# Escherichia coli K-12 DH5α total proteome: early stationary versus exponential phase [1-325 of 651]

E. coli DH5α was grown in M9 salts with 10% LB and harvested at an optical density of 0.4 (exponential) or 1.4 (early stationary phase). Cultures were UV cross-linked at 254 nm before harvest, and total protein was quantified with TMT tags read out by MS3. Entry into stationary phase brings nutrient limitation, lower oxygen and reduced translation.

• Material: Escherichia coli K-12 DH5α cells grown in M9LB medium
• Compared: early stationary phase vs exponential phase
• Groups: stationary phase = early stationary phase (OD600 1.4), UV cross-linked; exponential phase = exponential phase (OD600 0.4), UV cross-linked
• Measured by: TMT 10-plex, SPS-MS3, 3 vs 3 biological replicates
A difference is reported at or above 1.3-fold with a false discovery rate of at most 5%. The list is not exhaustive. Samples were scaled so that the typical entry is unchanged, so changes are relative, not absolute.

Of 1738 proteins tested, 375 were higher and 276 lower in “stationary phase” than in “exponential phase”.

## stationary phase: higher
gene	protein	factor	same direction in	q
hyaB	Hydrogenase-1 large chain	16-fold	3/3	2e-08
argB	Acetylglutamate kinase	11-fold	3/3	4e-08
argA	Amino-acid acetyltransferase	10-fold	3/3	2e-08
ydfZ	Putative selenoprotein YdfZ	9.9-fold	3/3	4e-08
hybO	Hydrogenase-2 small chain	9.5-fold	3/3	4e-07
hyaA	Hydrogenase-1 small chain	8.5-fold	3/3	2e-08
tauA	Taurine-binding periplasmic protein	7.9-fold	3/3	1e-05
grcA	Autonomous glycyl radical cofactor	7.7-fold	3/3	3e-07
argC	N-acetyl-gamma-glutamyl-phosphate reductase	7.3-fold	3/3	2e-08
argI	Ornithine carbamoyltransferase subunit I	7.3-fold	3/3	2e-08
dmsA	Dimethyl sulfoxide reductase DmsA	7.2-fold	3/3	1e-07
artJ	ABC transporter arginine-binding protein 1	7-fold	3/3	2e-08
glpC	Anaerobic glycerol-3-phosphate dehydrogenase subunit C	6.8-fold	3/3	9e-08
argD	Acetylornithine/succinyldiaminopimelate aminotransferase	6.7-fold	3/3	1e-08
hycE	Formate hydrogenlyase subunit 5	6.1-fold	3/3	1e-07
bioD2	ATP-dependent dethiobiotin synthetase BioD 2	5.7-fold	3/3	2e-08
argH	Argininosuccinate lyase	5.7-fold	3/3	1e-08
rmf	Ribosome modulation factor	5.5-fold	3/3	2e-07
iadA	Isoaspartyl dipeptidase	5.5-fold	3/3	9e-09
aroF	Phospho-2-dehydro-3-deoxyheptonate aldolase, Tyr-sensitive	5.4-fold	3/3	2e-08
ompW	Outer membrane protein W	5.1-fold	3/3	2e-06
argG	Argininosuccinate synthase	5.1-fold	3/3	2e-08
appA	Phytase AppA	5.1-fold	3/3	3e-07
pflB	Formate acetyltransferase 1	5-fold	3/3	9e-09
metAS	Homoserine O-succinyltransferase	4.7-fold	3/3	2e-08
ilvC	Ketol-acid reductoisomerase (NADP(+))	4.7-fold	3/3	4e-08
metF	5,10-methylenetetrahydrofolate reductase	4.7-fold	3/3	3e-07
gadA	Glutamate decarboxylase alpha	4.6-fold	3/3	9e-09
gadB	Glutamate decarboxylase beta	4.5-fold	3/3	1e-08
trpE	Anthranilate synthase component 1	4.5-fold	3/3	1e-08
yfcZ	UPF0381 protein YfcZ	4.4-fold	3/3	3e-08
slp	Outer membrane protein Slp	4.3-fold	3/3	1e-08
metE	5-methyltetrahydropteroyltriglutamate--homocysteine methyltransferase	4.3-fold	3/3	5e-06
gatZ	D-tagatose-1,6-bisphosphate aldolase subunit GatZ	4.3-fold	3/3	1e-05
ansB	L-asparaginase 2	4.2-fold	3/3	2e-08
metB	Cystathionine gamma-synthase	4.2-fold	3/3	2e-07
glnK	Nitrogen regulatory protein GlnK	4.2-fold	3/3	3e-06
tnaA	Tryptophanase	4.2-fold	3/3	2e-06
feoA	Fe(2+) transport protein A	4.1-fold	3/3	2e-06
hyaE	Hydrogenase-1 operon protein HyaE	4-fold	3/3	1e-06
adiA	Biodegradative arginine decarboxylase	3.8-fold	3/3	7e-08
mhpF	Acetaldehyde dehydrogenase	3.7-fold	3/3	3e-07
hypB	Hydrogenase maturation factor HypB	3.7-fold	3/3	5e-06
gatY	D-tagatose-1,6-bisphosphate aldolase subunit GatY	3.7-fold	3/3	3e-08
glsA1	Glutaminase 1	3.6-fold	3/3	1e-08
dmlA	D-malate dehydrogenase [decarboxylating]	3.5-fold	3/3	7e-07
yiiS	UPF0381 protein YiiS	3.5-fold	3/3	2e-06
yebV	Uncharacterized protein YebV	3.5-fold	3/3	1e-05
trpGD	Bifunctional protein TrpGD	3.5-fold	3/3	6e-06
mhpE	4-hydroxy-2-oxovalerate aldolase	3.4-fold	3/3	2e-06
nrdD	Anaerobic ribonucleoside-triphosphate reductase	3.3-fold	3/3	7e-08
yciG	Uncharacterized protein YciG	3.3-fold	3/3	5e-07
hybC	Hydrogenase-2 large chain	3.3-fold	3/3	1e-07
entC	Isochorismate synthase EntC	3.2-fold	3/3	2e-06
ybdL	Methionine aminotransferase	3.2-fold	3/3	2e-05
feoB	Fe(2+) transporter FeoB	3.2-fold	3/3	3e-05
uspD	Universal stress protein D	3.1-fold	3/3	1e-07
mdtE	Multidrug resistance protein MdtE	3.1-fold	3/3	2e-08
tyrA	T-protein	3.1-fold	3/3	3e-07
gldA	Glycerol dehydrogenase	3-fold	3/3	4e-08
ynfF	Probable dimethyl sulfoxide reductase chain YnfF	3-fold	3/3	7e-07
ycgB	Uncharacterized protein YcgB	3-fold	3/3	6e-06
metK	S-adenosylmethionine synthase	3-fold	3/3	7e-07
adhP	Alcohol dehydrogenase, propanol-preferring	3-fold	3/3	2e-05
glpB	Anaerobic glycerol-3-phosphate dehydrogenase subunit B	2.9-fold	3/3	1e-06
yciW	Uncharacterized protein YciW	2.9-fold	3/3	4e-06
clpB	Chaperone protein ClpB	2.9-fold	3/3	2e-07
trpC	Tryptophan biosynthesis protein TrpCF	2.9-fold	3/3	6e-07
hcxA	Hydroxycarboxylate dehydrogenase A	2.9-fold	3/3	2e-05
aidB	Putative acyl-CoA dehydrogenase AidB	2.9-fold	3/3	4e-08
hycI	Hydrogenase 3 maturation protease	2.9-fold	3/3	3e-06
rspR	HTH-type transcriptional repressor RspR	2.8-fold	3/3	2e-06
ycbJ	Uncharacterized protein YcbJ	2.8-fold	3/3	9e-06
cbpA	Curved DNA-binding protein	2.8-fold	3/3	2e-07
ynjE	Thiosulfate sulfurtransferase YnjE	2.7-fold	3/3	1e-06
ydcH	Uncharacterized protein YdcH	2.6-fold	3/3	5e-06
dnaK	Chaperone protein DnaK	2.6-fold	3/3	3e-07
glpA	Anaerobic glycerol-3-phosphate dehydrogenase subunit A	2.6-fold	3/3	1e-06
sbp	Sulfate-binding protein	2.6-fold	3/3	6e-05
hdeA	Acid stress chaperone HdeA	2.6-fold	3/3	6e-06
cydA	Cytochrome bd-I ubiquinol oxidase subunit 1	2.6-fold	3/3	6e-07
appY	HTH-type transcriptional regulator AppY	2.5-fold	3/3	1e-06
aroL	Shikimate kinase 2	2.5-fold	3/3	6e-06
alsB	D-allose-binding periplasmic protein	2.5-fold	3/3	2e-06
hipA	Serine/threonine-protein kinase toxin HipA	2.4-fold	3/3	1e-05
yeaH	UPF0229 protein YeaH	2.4-fold	3/3	2e-05
ybiI	Uncharacterized protein YbiI	2.4-fold	3/3	2e-06
ygiW	Protein YgiW	2.4-fold	3/3	1e-07
ldhA	D-lactate dehydrogenase	2.4-fold	3/3	2e-07
ilvB	Acetolactate synthase isozyme 1 large subunit	2.4-fold	3/3	1e-05
gadC	Glutamate/gamma-aminobutyrate antiporter	2.3-fold	3/3	6e-06
ydeI	Uncharacterized protein YdeI	2.3-fold	3/3	1e-06
metN	Methionine import ATP-binding protein MetN	2.3-fold	3/3	3e-05
trpB	Tryptophan synthase beta chain	2.3-fold	3/3	1e-05
narH	Respiratory nitrate reductase 1 beta chain	2.3-fold	3/3	3e-06
cysN	Sulfate adenylyltransferase subunit 1	2.3-fold	3/3	2e-06
hdeB	Acid stress chaperone HdeB	2.3-fold	3/3	2e-06
tauD	Alpha-ketoglutarate-dependent taurine dioxygenase	2.3-fold	3/3	0.0001
nikA	Nickel-binding periplasmic protein	2.3-fold	3/3	8e-05
sbmC	DNA gyrase inhibitor	2.3-fold	3/3	4e-07
wrbA	NAD(P)H dehydrogenase (quinone)	2.2-fold	3/3	3e-07
frdB	Fumarate reductase iron-sulfur subunit	2.2-fold	3/3	2e-07
glnA	Glutamine synthetase	2.2-fold	3/3	2e-07
cysC	Adenylyl-sulfate kinase	2.2-fold	3/3	6e-05
yniA	Probable ketoamine kinase YniA	2.2-fold	3/3	7e-07
pqqU	Pyrroloquinoline quinone transporter	2.2-fold	3/3	0.0004
apbE	FAD:protein FMN transferase	2.2-fold	3/3	0.0001
trpA	Tryptophan synthase alpha chain	2.2-fold	3/3	0.0005
gatA	PTS system galactitol-specific EIIA component	2.2-fold	3/3	7e-06
yedP	Mannosyl-3-phosphoglycerate phosphatase	2.1-fold	3/3	3e-06
kbp	Potassium binding protein Kbp	2.1-fold	3/3	5e-07
cbl	HTH-type transcriptional regulator cbl	2.1-fold	3/3	2e-05
ompC	Outer membrane porin C	2.1-fold	3/3	3e-06
argE	Acetylornithine deacetylase	2.1-fold	3/3	3e-05
aspA	Aspartate ammonia-lyase	2.1-fold	3/3	6e-07
aldB	Aldehyde dehydrogenase B	2.1-fold	3/3	7e-07
frdA	Fumarate reductase flavoprotein subunit	2.1-fold	3/3	7e-07
nudJ	Phosphatase NudJ	2.1-fold	3/3	4e-06
nlpA	Lipoprotein 28	2.1-fold	3/3	1e-06
adhE	Bifunctional aldehyde-alcohol dehydrogenase AdhE	2.1-fold	3/3	4e-07
ygiB	UPF0441 protein YgiB	2-fold	3/3	1e-06
entB	Enterobactin synthase component B	2-fold	3/3	3e-05
yegP	UPF0339 protein YegP	2-fold	3/3	6e-06
pyrI	Aspartate carbamoyltransferase regulatory chain	2-fold	3/3	0.007
ygaM	Uncharacterized protein YgaM	2-fold	3/3	3e-07
osmE	Osmotically-inducible putative lipoprotein OsmE	2-fold	3/3	1e-06
ynhG	Probable L,D-transpeptidase YnhG	2-fold	3/3	2e-06
metQ	D-methionine-binding lipoprotein MetQ	2-fold	3/3	5e-06
yohF	Uncharacterized oxidoreductase YohF	2-fold	3/3	2e-05
agp	Glucose-1-phosphatase	2-fold	3/3	2e-06
cysP	Thiosulfate-binding protein	2-fold	3/3	8e-07
glnH	Glutamine-binding periplasmic protein	2-fold	3/3	1e-06
copA	Copper-exporting P-type ATPase	2-fold	3/3	4e-06
ydhS	Uncharacterized protein YdhS	2-fold	3/3	2e-05
uspF	Universal stress protein F	2-fold	3/3	9e-07
fbaB	Fructose-bisphosphate aldolase class 1	2-fold	3/3	2e-06
sufD	Iron-sulfur cluster assembly protein SufD	2-fold	3/3	1e-06
sseA	3-mercaptopyruvate sulfurtransferase	2-fold	3/3	4e-07
manX	PTS system mannose-specific EIIAB component	1.9-fold	3/3	6e-07
entA	2,3-dihydro-2,3-dihydroxybenzoate dehydrogenase	1.9-fold	3/3	4e-05
pepT	Peptidase T	1.9-fold	3/3	2e-06
dps	DNA protection during starvation protein	1.9-fold	3/3	4e-06
fes	Iron(III) enterobactin esterase	1.9-fold	3/3	0.0005
glnL	Sensory histidine kinase/phosphatase NtrB	1.9-fold	3/3	0.0003
yccJ	Uncharacterized protein YccJ	1.9-fold	3/3	2e-06
cysD	Sulfate adenylyltransferase subunit 2	1.9-fold	3/3	4e-06
rnt	Ribonuclease T	1.9-fold	3/3	0.0006
nadA	Quinolinate synthase	1.9-fold	3/3	0.0005
rimL	Ribosomal-protein-serine acetyltransferase	1.9-fold	3/3	0.0001
ybiV	Sugar phosphatase YbiV	1.9-fold	3/3	2e-05
ybdK	Putative glutamate--cysteine ligase 2	1.9-fold	3/3	1e-05
yjjV	Uncharacterized metal-dependent hydrolase YjjV	1.9-fold	3/3	1e-05
yjbR	Uncharacterized protein YjbR	1.9-fold	3/3	3e-06
grxB	Glutaredoxin 2	1.9-fold	3/3	2e-06
ybjP	Uncharacterized lipoprotein YbjP	1.8-fold	3/3	1e-06
yhfG	Uncharacterized protein YhfG	1.8-fold	3/3	8e-05
sufB	Iron-sulfur cluster assembly protein SufB	1.8-fold	3/3	3e-05
yajO	1-deoxyxylulose-5-phosphate synthase YajO	1.8-fold	3/3	1e-06
ycjF	UPF0283 membrane protein YcjF	1.8-fold	3/3	9e-06
malY	Protein MalY	1.8-fold	3/3	2e-05
groEL	Chaperonin GroEL	1.8-fold	3/3	4e-05
metL	Bifunctional aspartokinase/homoserine dehydrogenase 2	1.8-fold	3/3	4e-05
mtlD	Mannitol-1-phosphate 5-dehydrogenase	1.8-fold	3/3	1e-05

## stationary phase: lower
gene	name	factor	same direction in	q
yejG	Uncharacterized protein YejG	11-fold	3/3	0.0003
yrfG	GMP/IMP nucleotidase YrfG	9.2-fold	3/3	7e-07
trhO	tRNA uridine(34) hydroxylase	8.8-fold	3/3	4e-06
ylaC	Inner membrane protein YlaC	6.3-fold	3/3	2e-07
deaD	ATP-dependent RNA helicase DeaD	5.3-fold	3/3	2e-08
fis	DNA-binding protein Fis	5.1-fold	3/3	2e-05
yajD	Putative HNH nuclease YajD	4.9-fold	3/3	6e-07
iscA	Iron-binding protein IscA	4.4-fold	3/3	2e-07
erpA	Iron-sulfur cluster insertion protein ErpA	3.8-fold	3/3	9e-08
cspA	Cold shock protein CspA	3.8-fold	3/3	2e-08
proV	Glycine betaine/proline betaine transport system ATP-binding protein ProV	3.6-fold	3/3	4e-06
iscU	Iron-sulfur cluster assembly scaffold protein IscU	3.6-fold	3/3	3e-08
iscR	HTH-type transcriptional regulator IscR	3.3-fold	3/3	5e-07
patA	Putrescine aminotransferase	3.2-fold	3/3	2e-07
sdaB	L-serine dehydratase 2	3-fold	3/3	1e-06
fdnG	Formate dehydrogenase, nitrate-inducible, major subunit	2.8-fold	3/3	5e-06
leuD	3-isopropylmalate dehydratase small subunit	2.6-fold	3/3	5e-05
gltP	Proton/glutamate-aspartate symporter	2.6-fold	3/3	9e-06
msrB	Peptide methionine sulfoxide reductase MsrB	2.5-fold	3/3	2e-06
sucA	2-oxoglutarate dehydrogenase E1 component	2.5-fold	3/3	2e-07
iscS	Cysteine desulfurase IscS	2.4-fold	3/3	4e-07
sodA	Superoxide dismutase [Mn]	2.4-fold	3/3	2e-06
nuoE	NADH-quinone oxidoreductase subunit E	2.4-fold	3/3	2e-06
lipA	Lipoyl synthase	2.4-fold	3/3	3e-06
kgtP	Alpha-ketoglutarate permease	2.4-fold	3/3	0.0004
lldD	L-lactate dehydrogenase	2.3-fold	3/3	6e-07
pheA	Bifunctional chorismate mutase/prephenate dehydratase	2.3-fold	3/3	1e-06
acnB	Aconitate hydratase B	2.3-fold	3/3	1e-07
epmB	L-lysine 2,3-aminomutase	2.3-fold	3/3	4e-06
leuC	3-isopropylmalate dehydratase large subunit	2.3-fold	3/3	8e-06
leuA	2-isopropylmalate synthase	2.3-fold	3/3	5e-07
fdoH	Formate dehydrogenase-O iron-sulfur subunit	2.3-fold	3/3	1e-05
fdoG	Formate dehydrogenase-O major subunit	2.2-fold	3/3	5e-07
clpA	ATP-dependent Clp protease ATP-binding subunit ClpA	2.2-fold	3/3	2e-07
mqo	Malate:quinone oxidoreductase	2.2-fold	3/3	0.0001
cyoA	Cytochrome bo(3) ubiquinol oxidase subunit 2	2.2-fold	3/3	5e-06
rnk	Regulator of nucleoside diphosphate kinase	2.2-fold	3/3	2e-05
putA	Bifunctional protein PutA	2.2-fold	3/3	2e-06
miaB	tRNA-2-methylthio-N(6)-dimethylallyladenosine synthase	2.2-fold	3/3	2e-06
cspB	Cold shock-like protein CspB	2.2-fold	3/3	0.0003
fumC	Fumarate hydratase class II	2.2-fold	3/3	3e-06
hscA	Chaperone protein HscA	2.1-fold	3/3	3e-07
sucB	Dihydrolipoyllysine-residue succinyltransferase component of 2-oxoglutarate dehydrogenase complex	2.1-fold	3/3	2e-06
nuoC	NADH-quinone oxidoreductase subunit C/D	2.1-fold	3/3	4e-07
gcd	Quinoprotein glucose dehydrogenase	2.1-fold	3/3	1e-06
nuoB	NADH-quinone oxidoreductase subunit B	2-fold	3/3	2e-07
sdhA	Succinate dehydrogenase flavoprotein subunit	2-fold	3/3	5e-06
rnhB	Ribonuclease HII	2-fold	3/3	3e-05
yheV	Uncharacterized protein YheV	2-fold	3/3	9e-06
nuoG	NADH-quinone oxidoreductase subunit G	2-fold	3/3	4e-07
norR	Anaerobic nitric oxide reductase transcription regulator NorR	2-fold	3/3	0.01
aceB	Malate synthase A	2-fold	3/3	4e-06
fruK	1-phosphofructokinase	1.9-fold	3/3	6e-07
gcvT	Aminomethyltransferase	1.9-fold	3/3	5e-07
tag	DNA-3-methyladenine glycosylase 1	1.9-fold	3/3	4e-05
gcvH	Glycine cleavage system H protein	1.9-fold	3/3	6e-06
rlmN	Dual-specificity RNA methyltransferase RlmN	1.9-fold	3/3	7e-07
ompF	Outer membrane porin F	1.9-fold	3/3	1e-06
ndk	Nucleoside diphosphate kinase	1.9-fold	3/3	8e-06
cspE	Cold shock-like protein CspE	1.9-fold	3/3	3e-06
fumA	Fumarate hydratase class I, aerobic	1.9-fold	3/3	3e-06
sseB	Protein SseB	1.9-fold	3/3	7e-06
rpsO	Small ribosomal subunit protein uS15	1.9-fold	3/3	0.0009
ybjX	Uncharacterized protein YbjX	1.9-fold	3/3	8e-06
grxD	Glutaredoxin 4	1.9-fold	3/3	7e-07
ycaO	Ribosomal protein S12 methylthiotransferase accessory factor YcaO	1.9-fold	3/3	2e-06
gcvP	Glycine dehydrogenase (decarboxylating)	1.8-fold	3/3	1e-05
sdhB	Succinate dehydrogenase iron-sulfur subunit	1.8-fold	3/3	3e-05
dedA	Protein DedA	1.8-fold	3/3	5e-05
leuB	3-isopropylmalate dehydrogenase	1.8-fold	3/3	8e-07
ttcA	tRNA-cytidine(32) 2-sulfurtransferase	1.8-fold	3/3	2e-06
atpC	ATP synthase epsilon chain	1.8-fold	3/3	8e-06
fruA	PTS system fructose-specific EIIB'BC component	1.8-fold	3/3	4e-05
pheS	Phenylalanine--tRNA ligase alpha subunit	1.8-fold	3/3	4e-06
rpoS	RNA polymerase sigma factor RpoS	1.8-fold	3/3	2e-05
rpmC	Large ribosomal subunit protein uL29	1.8-fold	3/3	8e-06
rtcB	RNA-splicing ligase RtcB	1.8-fold	3/3	4e-05
pyrE	Orotate phosphoribosyltransferase	1.8-fold	3/3	2e-05
mdoB	Phosphoglycerol transferase I	1.8-fold	3/3	2e-05
yciA	Acyl-CoA thioester hydrolase YciA	1.7-fold	3/3	9e-05
sucC	Succinate--CoA ligase [ADP-forming] subunit beta	1.7-fold	3/3	4e-06
nuoA	NADH-quinone oxidoreductase subunit A	1.7-fold	3/3	0.0001
znuC	Zinc import ATP-binding protein ZnuC	1.7-fold	3/3	2e-05
ugpB	sn-glycerol-3-phosphate-binding periplasmic protein UgpB	1.7-fold	3/3	1e-05
rpsQ	Small ribosomal subunit protein uS17	1.7-fold	3/3	0.0005
hscB	Co-chaperone protein HscB	1.7-fold	3/3	8e-05
can	Carbonic anhydrase 2	1.7-fold	3/3	2e-06
efeB	Deferrochelatase	1.7-fold	3/3	0.0007
pheT	Phenylalanine--tRNA ligase beta subunit	1.7-fold	3/3	9e-06
yafK	Putative L,D-transpeptidase YafK	1.7-fold	3/3	0.0001
efeO	Iron uptake system component EfeO	1.7-fold	3/3	0.0003
proP	Proline/betaine transporter	1.7-fold	3/3	7e-05
sdhE	FAD assembly factor SdhE	1.7-fold	3/3	9e-05
intA	Prophage integrase IntA	1.7-fold	3/3	0.0003
cyoB	Cytochrome bo(3) ubiquinol oxidase subunit 1	1.7-fold	3/3	0.0003
sucD	Succinate--CoA ligase [ADP-forming] subunit alpha	1.7-fold	3/3	1e-05
nuoF	NADH-quinone oxidoreductase subunit F	1.7-fold	3/3	2e-06
acrB	Multidrug efflux pump subunit AcrB	1.7-fold	3/3	0.004
aldA	Lactaldehyde dehydrogenase	1.6-fold	3/3	5e-06
sthA	Soluble pyridine nucleotide transhydrogenase	1.6-fold	3/3	2e-05
pyrG	CTP synthase	1.6-fold	3/3	5e-06
purB	Adenylosuccinate lyase	1.6-fold	3/3	5e-06
slmA	Nucleoid occlusion factor SlmA	1.6-fold	3/3	0.007
acnA	Aconitate hydratase A	1.6-fold	3/3	3e-06
nudE	ADP compounds hydrolase NudE	1.6-fold	3/3	2e-05
icd	Isocitrate dehydrogenase [NADP]	1.6-fold	3/3	2e-05
yebY	Uncharacterized protein YebY	1.6-fold	3/3	0.0003
bcsB	Cyclic di-GMP-binding protein	1.6-fold	3/3	0.0009
ibaG	Acid stress protein IbaG	1.6-fold	3/3	0.0002
glpD	Aerobic glycerol-3-phosphate dehydrogenase	1.6-fold	3/3	4e-05
iscX	Protein IscX	1.6-fold	3/3	0.0002
cydC	Glutathione/L-cysteine transport system ATP-binding/permease protein CydC	1.6-fold	3/3	0.002
rlhA	23S rRNA 5-hydroxycytidine C2501 synthase	1.6-fold	3/3	0.0004
fruB	Multiphosphoryl transfer protein	1.6-fold	3/3	6e-06
relB	Antitoxin RelB	1.6-fold	3/3	0.01
proX	Glycine betaine/proline betaine-binding periplasmic protein	1.6-fold	3/3	4e-05
queD	6-carboxy-5,6,7,8-tetrahydropterin synthase	1.6-fold	3/3	8e-05
osmY	Osmotically-inducible protein Y	1.6-fold	3/3	3e-05
pyrF	Orotidine 5'-phosphate decarboxylase	1.6-fold	3/3	3e-05
fadB	Fatty acid oxidation complex subunit alpha	1.6-fold	3/3	0.001
puuE	4-aminobutyrate aminotransferase PuuE	1.6-fold	3/3	0.0009
avtA	Valine--pyruvate aminotransferase	1.6-fold	3/3	6e-05
atpF	ATP synthase subunit b	1.6-fold	3/3	3e-05
dadA	D-amino acid dehydrogenase	1.6-fold	3/3	2e-05
atpA	ATP synthase subunit alpha	1.6-fold	3/3	4e-06
lpxC	UDP-3-O-acyl-N-acetylglucosamine deacetylase	1.6-fold	3/3	0.0002
atpG	ATP synthase gamma chain	1.6-fold	3/3	3e-06
rplW	Large ribosomal subunit protein uL23	1.5-fold	3/3	0.0004
rpmF	Large ribosomal subunit protein bL32	1.5-fold	3/3	0.0003
aceA	Isocitrate lyase	1.5-fold	3/3	4e-05
lysA	Diaminopimelate decarboxylase	1.5-fold	3/3	0.02
tsaC	Threonylcarbamoyl-AMP synthase	1.5-fold	3/3	2e-05
queA	S-adenosylmethionine:tRNA ribosyltransferase-isomerase	1.5-fold	3/3	7e-05
smrA	Probable DNA endonuclease SmrA	1.5-fold	3/3	0.02
fdx	2Fe-2S ferredoxin	1.5-fold	3/3	7e-05
atpH	ATP synthase subunit delta	1.5-fold	3/3	0.0001
guaA	GMP synthase [glutamine-hydrolyzing]	1.5-fold	3/3	2e-05
rsmE	Ribosomal RNA small subunit methyltransferase E	1.5-fold	3/3	0.02
dkgB	Methylglyoxal reductase DkgB	1.5-fold	3/3	0.01
prfC	Peptide chain release factor RF3	1.5-fold	3/3	8e-06
yciH	Uncharacterized protein YciH	1.5-fold	3/3	0.0001
recJ	Single-stranded-DNA-specific exonuclease RecJ	1.5-fold	3/3	0.04
yhfZ	Uncharacterized protein YhfZ	1.5-fold	3/3	0.02
folC	Dihydrofolate synthase/folylpolyglutamate synthase	1.5-fold	3/3	7e-05
suhB	Nus factor SuhB	1.5-fold	3/3	9e-06
gstB	Glutathione S-transferase GstB	1.5-fold	3/3	9e-05
uup	ATP-binding protein Uup	1.5-fold	3/3	4e-05
pal	Peptidoglycan-associated lipoprotein	1.5-fold	3/3	3e-05
ppsA	Phosphoenolpyruvate synthase	1.5-fold	3/3	2e-05
rpsC	Small ribosomal subunit protein uS3	1.5-fold	3/3	0.001
dsrB	Protein DsrB	1.5-fold	3/3	0.02
recD	RecBCD enzyme subunit RecD	1.5-fold	3/3	0.0004
mdh	Malate dehydrogenase	1.5-fold	3/3	2e-05
rcsB	Transcriptional regulatory protein RcsB	1.5-fold	3/3	3e-05
fnr	Fumarate and nitrate reduction regulatory protein	1.5-fold	3/3	0.002
tsx	Nucleoside-specific channel-forming protein Tsx	1.5-fold	3/3	0.0002
nfsA	Oxygen-insensitive NADPH nitroreductase	1.5-fold	3/3	0.0001
livK	Leucine-specific-binding protein	1.5-fold	3/3	0.001
fusA	Elongation factor G	1.5-fold	3/3	2e-05
rplM	Large ribosomal subunit protein uL13	1.5-fold	3/3	0.0006
mnmG	tRNA uridine 5-carboxymethylaminomethyl modification enzyme MnmG	1.5-fold	3/3	4e-05
mukB	Chromosome partition protein MukB	1.5-fold	3/3	0.0003

Hydrogenase-1 and -2 subunits, arginine biosynthesis enzymes, pyruvate formate-lyase PflB and its rescue protein GrcA, the acid-resistance decarboxylases GadA and GadB, and the ribosome modulation factor Rmf all rise, reflecting anaerobic and stationary-phase programmes. Falling proteins include Fis, CspA, the RNA helicase DeaD and the iron-sulfur cluster assembly machinery IscR, IscS, IscU and IscA. Ribosomal proteins as a group tend to be lower in stationary cells.